**Forkhead box protein O6 (FOXO6), Homo sapiens**

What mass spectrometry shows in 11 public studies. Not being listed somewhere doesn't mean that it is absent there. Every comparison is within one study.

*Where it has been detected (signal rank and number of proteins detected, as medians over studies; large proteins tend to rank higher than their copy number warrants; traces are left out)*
- COR-L24 cells	rank 3600 of 8500 (1 study)
- NCI-H660 cells	rank 5800 of 9500 (1 study)
- Merkel cell carcinoma xenograft tumor (Homo sapiens with Mus musculus)	rank 6300 of 11000 (1 study)

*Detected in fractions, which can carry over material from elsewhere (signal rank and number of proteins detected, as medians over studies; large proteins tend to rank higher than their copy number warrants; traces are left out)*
- SW480 cells, culture medium	rank 1200 of 5100 (1 study)

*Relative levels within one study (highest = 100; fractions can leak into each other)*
- SUM185PE cells 100, MDA-MB-453 cells 79, MDA-MB-468 cells 78, HCC2157 cells 63, down to MDA-MB-231 cells 47
- NALM-6 cells 100, HPB-ALL cells 99, COG-LL-402h cells 81, RCH-ACV cells 72, down to TALL-104 cells 29
- COR-L24 cells 100, TT cells 2

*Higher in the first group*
- temozolomide for 10 days vs untreated [human U251 glioblastoma cells under continuous temozolomide treatment]: 1.7× (n=5)

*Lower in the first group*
- iPSC 201B7 vs parental dermal fibroblasts [human induced pluripotent stem cells 201B7 vs human dermal fibroblasts HDF1388 in culture]: quantified only in Fibroblasts (n=3)
- LNCaP prostate cancer cells vs benign RWPE-1 cells, both in MEM [human LNCaP prostate cancer cells vs human RWPE-1 benign prostate epithelial cells]: quantified only in RWPE-1 MEM (n=3)
- compound T (48 h) vs DMSO [human NCI-H660 cells]: 2.2× (n=3)
- PC3 prostate cancer cells vs benign RWPE-1 cells, both in MEM [human PC3 prostate cancer cells vs human RWPE-1 benign prostate epithelial cells]: quantified only in RWPE-1 MEM (n=3)
- DOT1L inhibitor plus EZH2 inhibitor vs DMSO [human SU-DHL-6 diffuse large B cell lymphoma cells]: 1.6× (n=4)

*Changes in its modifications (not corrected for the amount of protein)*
- S214 phosphorylation (A8MYZ6): 10% serum (10 min) vs untreated [human HaCaT cells]: 34× lower (n=4)
- S215 phosphorylation (A8MYZ6): 10% serum (10 min) vs untreated [human HaCaT cells]: 120× lower (n=4)